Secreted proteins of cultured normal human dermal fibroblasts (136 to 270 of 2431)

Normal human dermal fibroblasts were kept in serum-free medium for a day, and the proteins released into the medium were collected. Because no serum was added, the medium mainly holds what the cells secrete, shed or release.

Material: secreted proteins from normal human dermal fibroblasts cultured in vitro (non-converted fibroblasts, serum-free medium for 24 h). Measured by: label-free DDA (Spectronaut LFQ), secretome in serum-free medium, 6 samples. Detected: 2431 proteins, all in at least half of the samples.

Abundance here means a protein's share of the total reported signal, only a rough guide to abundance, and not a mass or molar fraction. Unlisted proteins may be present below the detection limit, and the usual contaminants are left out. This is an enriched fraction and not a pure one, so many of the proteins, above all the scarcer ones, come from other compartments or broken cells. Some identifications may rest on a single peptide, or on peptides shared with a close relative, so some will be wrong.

gene	description	amount (ppm)	seen_in	usual_location
TKT	Transketolase	1700	6/6	
SERPING1	Plasma protease C1 inhibitor	1700	6/6	secreted
PLEC	Plectin	1700	6/6	cytoplasm and cytoskeleton
CTSZ	Cathepsin Z	1700	6/6	lysosome
PITPNA	Phosphatidylinositol transfer protein alpha isoform	1700	6/6	cytoplasm and nucleus
PTX3	Pentraxin-related protein PTX3	1700	6/6	secreted
PRDX6	Peroxiredoxin-6	1700	6/6	cytoplasm and lysosome
EEF2	Elongation factor 2	1700	6/6	cytoplasm and nucleus
LAMA4	Laminin subunit alpha-4	1700	6/6	secreted and extracellular space
VASN	Vasorin	1700	6/6	membrane and secreted
PRDX4	Peroxiredoxin-4	1700	6/6	cytoplasm and endoplasmic reticulum
S100A11	Protein S100-A11	1700	6/6	cytoplasm and nucleus
RCN1	Reticulocalbin-1	1700	6/6	endoplasmic reticulum
ECM1	Extracellular matrix protein 1	1700	6/6	secreted and extracellular space
DTD1	D-aminoacyl-tRNA deacylase 1	1600	6/6	nucleus and cytoplasm
COL5A2	Collagen alpha-2(V) chain	1600	6/6	secreted and extracellular space
EIF5A	Eukaryotic translation initiation factor 5A-1	1600	6/6	cytoplasm and nucleus
SEMA7A	Semaphorin-7A	1600	6/6	cell membrane
TUBA1B/TUBA1C	Tubulin alpha-1B chain	1600	6/6	cytoplasm and cytoskeleton
LAMB1	Laminin subunit beta-1	1600	6/6	secreted and extracellular space
EPDR1	Mammalian ependymin-related protein 1	1600	6/6	lysosome and secreted
HSP90AA1	Heat shock protein HSP 90-alpha	1600	6/6	nucleus and cytoplasm
PEA15	Astrocytic phosphoprotein PEA-15	1600	6/6	cytoplasm
NAGLU	Alpha-N-acetylglucosaminidase	1500	6/6	lysosome
QSOX1	Sulfhydryl oxidase 1	1500	6/6	Golgi and secreted
PCOLCE	Procollagen C-endopeptidase enhancer 1	1500	6/6	secreted
OLFML3	Olfactomedin-like protein 3	1500	6/6	secreted
CTSL3P	Putative inactive cathepsin L-like protein CTSL3P	1400	5/6	
GGH	Gamma-glutamyl hydrolase	1400	6/6	secreted and extracellular space
NPEPL1	Probable aminopeptidase NPEPL1	1400	6/6	
MDH1	Malate dehydrogenase, cytoplasmic	1400	6/6	cytoplasm and cytosol
CD248	Endosialin	1400	6/6	membrane
CSF1	Macrophage colony-stimulating factor 1	1400	6/6	cell membrane and secreted
CD109	CD109 antigen	1400	6/6	cell membrane
NUCB2	Nucleobindin-2	1400	6/6	Golgi and membrane
TXNDC5	Thioredoxin domain-containing protein 5	1300	6/6	endoplasmic reticulum
UBB	Ubiquitin B	1300	6/6	
TUBB4B	Tubulin beta-4B chain	1300	6/6	cytoplasm and cytoskeleton
DBI	Acyl-CoA-binding protein	1300	6/6	endoplasmic reticulum and Golgi
TPM3	Tropomyosin alpha-3 chain	1300	6/6	cytoplasm and cytoskeleton
IGFBP6	Insulin-like growth factor-binding protein 6	1300	6/6	secreted
SDF4	45 kDa calcium-binding protein	1300	6/6	Golgi and cytoplasm
PLS3	Plastin-3	1300	6/6	cytoplasm
PLOD1	Procollagen-lysine,2-oxoglutarate 5-dioxygenase 1	1300	6/6	rough endoplasmic reticulum membrane
RPL10A	Large ribosomal subunit protein uL1	1200	6/6	cytoplasm
CLSTN1	Calsyntenin-1	1200	6/6	postsynaptic cell membrane and endoplasmic reticulum
HEXA	Beta-hexosaminidase subunit alpha	1200	6/6	lysosome
RPLP2	Large ribosomal subunit protein P2	1200	6/6	
DKK3	Dickkopf-related protein 3	1200	6/6	secreted
FKBP1A	Peptidyl-prolyl cis-trans isomerase FKBP1A	1200	6/6	cytoplasm and cytosol
MYH9	Myosin-9	1200	6/6	cytoplasm and cytoskeleton
EEF1G	Elongation factor 1-gamma	1200	6/6	
ELOC	Elongin-C	1200	6/6	nucleus
PRDX2	Peroxiredoxin-2	1200	6/6	cytoplasm
TPT1	Translationally-controlled tumor protein	1200	6/6	cytoplasm
GSTO1	Glutathione S-transferase omega-1	1200	6/6	cytoplasm and cytosol
VCP	Transitional endoplasmic reticulum ATPase	1200	6/6	cytoplasm and cytosol
CCDC80	Coiled-coil domain-containing protein 80	1100	6/6	secreted and extracellular space
PTGDS	Prostaglandin-H2 D-isomerase	1100	6/6	rough endoplasmic reticulum and nucleus
CXCL12	Stromal cell-derived factor 1	1100	6/6	secreted
IQGAP1	Ras GTPase-activating-like protein IQGAP1	1100	6/6	cell membrane and nucleus
COL3A1	Collagen alpha-1(III) chain	1100	6/6	secreted and extracellular space
YWHAG	14-3-3 protein gamma	1100	6/6	cytoplasm and cytosol
GBE1	1,4-alpha-glucan-branching enzyme	1100	6/6	
MXRA5	Matrix-remodeling-associated protein 5	1100	6/6	secreted
VAT1	Synaptic vesicle membrane protein VAT-1 homolog	1100	6/6	cytoplasm and mitochondrion
S100A13	Protein S100-A13	1100	6/6	cytoplasm and secreted
CLIC4	Chloride intracellular channel protein 4	1100	6/6	cytoplasm and cytoskeleton
LAMP2	Lysosome-associated membrane glycoprotein 2	1100	6/6	lysosome and endosome membrane
DDT	D-dopachrome decarboxylase	1100	6/6	cytoplasm
COTL1	Coactosin-like protein	1100	6/6	cytoplasm and cytoskeleton
PSMA7	Proteasome subunit alpha type-7	1100	6/6	cytoplasm and nucleus
GCLM	Glutamate--cysteine ligase regulatory subunit	1100	6/6	
FBLN5	Fibulin-5	1100	6/6	secreted and extracellular space
CALD1	Caldesmon	1100	6/6	cytoplasm and cytoskeleton
DSTN	Destrin	1100	6/6	
H2BC12/H2BC12L/H2BC5/…	Histone H2B type 1-K	1100	6/6	nucleus and chromosome
SOD1	Superoxide dismutase [Cu-Zn]	1100	6/6	cytoplasm and nucleus
GRN	Progranulin	1100	6/6	secreted and lysosome
PSMA5	Proteasome subunit alpha type-5	1100	6/6	cytoplasm and nucleus
CSPG4	Chondroitin sulfate proteoglycan 4	1100	6/6	cell membrane and apical cell membrane
PTK7	Inactive tyrosine-protein kinase 7	1000	6/6	membrane and cell junction
EEF1D	Elongation factor 1-delta	1000	6/6	nucleus
USP14	Ubiquitin carboxyl-terminal hydrolase 14	1000	6/6	cytoplasm and cell membrane
LGALS3BP	Galectin-3-binding protein	1000	6/6	secreted and extracellular space
H4C1	Histone H4	1000	6/6	nucleus and chromosome
FTH1	Ferritin heavy chain	1000	6/6	cytoplasm and lysosome
CD44	CD44 antigen	1000	6/6	cell membrane and cell projection
AEBP1	Adipocyte enhancer-binding protein 1	1000	6/6	secreted and cytoplasm
ATP6AP1	V-type proton ATPase subunit S1	1000	6/6	endoplasmic reticulum and cytoplasmic vesicle
EEF1B2	Elongation factor 1-beta	990	6/6	
PXDN	Peroxidasin homolog	990	6/6	secreted and extracellular space
DNASE2	Deoxyribonuclease-2-alpha	990	6/6	lysosome
PRKCSH	Glucosidase 2 subunit beta	990	6/6	endoplasmic reticulum
GM2A	Ganglioside GM2 activator	990	6/6	lysosome
APLP2	Amyloid beta precursor like protein 2	970	6/6	cell membrane and nucleus
PDIA6	Protein disulfide-isomerase A6	950	6/6	endoplasmic reticulum and cell membrane
TPM2	Tropomyosin 2	950	6/6	
PDIA4	Protein disulfide-isomerase	940	6/6	
HSPA13	Heat shock 70 kDa protein 13	940	6/6	microsome and endoplasmic reticulum
NPC2	NPC intracellular cholesterol transporter 2	930	6/6	secreted and endoplasmic reticulum
HSPB7	Heat shock protein beta-7	930	6/6	cytoplasm and nucleus
YWHAB	14-3-3 protein beta/alpha	920	6/6	cytoplasm and melanosome
CSTB	Cystatin-B	920	6/6	cytoplasm and nucleus
MMP14	Matrix metalloproteinase-14	920	6/6	cell membrane and melanosome
PTMA	Prothymosin alpha	910	6/6	nucleus
TGOLN2	Trans-Golgi network integral membrane protein 2	910	6/6	cell membrane and Golgi
COL5A1	Collagen alpha-1(V) chain	910	6/6	secreted and extracellular space
PLOD3	Multifunctional procollagen lysine hydroxylase and glycosyltransferase LH3	900	6/6	rough endoplasmic reticulum and endoplasmic reticulum
LTBP2	Latent-transforming growth factor beta-binding protein 2	900	6/6	secreted and extracellular space
STC1	Stanniocalcin-1	900	6/6	secreted
RCN3	Reticulocalbin-3	900	6/6	endoplasmic reticulum
TIMP2	Metalloproteinase inhibitor 2	900	6/6	secreted
ANXA7	Annexin A7	890	6/6	
LOX	Protein-lysine 6-oxidase	890	6/6	secreted and extracellular space
CAVIN1	Caveolae-associated protein 1	880	6/6	membrane and caveola
PPP2CA	Serine/threonine-protein phosphatase 2A catalytic subunit alpha isoform	880	6/6	cytoplasm and nucleus
GRHPR	Glyoxylate reductase/hydroxypyruvate reductase	880	6/6	
SERPINB6	Serpin B6	870	6/6	cytoplasm
HSPE1	10 kDa heat shock protein, mitochondrial	860	6/6	mitochondrion
TXNRD1	Thioredoxin reductase 1, cytoplasmic	860	6/6	cytoplasm and nucleus
HSPA1A/HSPA1B	Heat shock 70 kDa protein 1A	850	6/6	cytoplasm and nucleus
CRYAB	Alpha-crystallin B chain	850	6/6	cytoplasm and nucleus
CLTC	Clathrin heavy chain 1	840	6/6	cytoplasmic vesicle membrane and membrane
UBE2L3	Ubiquitin-conjugating enzyme E2 L3	840	6/6	nucleus and cytoplasm
YWHAQ	14-3-3 protein theta	830	6/6	cytoplasm
SPTAN1	Spectrin alpha chain, non-erythrocytic 1	830	6/6	cytoplasm and cytoskeleton
TMSB4X	Thymosin beta-4	830	6/6	cytoplasm and cytoskeleton
TUBB	Tubulin beta chain	820	6/6	cytoplasm and cytoskeleton
ITGB1	Integrin beta-1	800	6/6	cell membrane and cell projection
NIBAN2	Protein Niban 2	800	6/6	cytoplasm and cytosol
CD63	CD63 antigen	790	6/6	cell membrane and lysosome
SEPTIN2	Septin-2	790	6/6	cytoplasm and cytoskeleton
ACTR3	Actin-related protein 3	780	6/6	cytoplasm and cytoskeleton
EMILIN1	EMILIN-1	780	6/6	secreted and extracellular space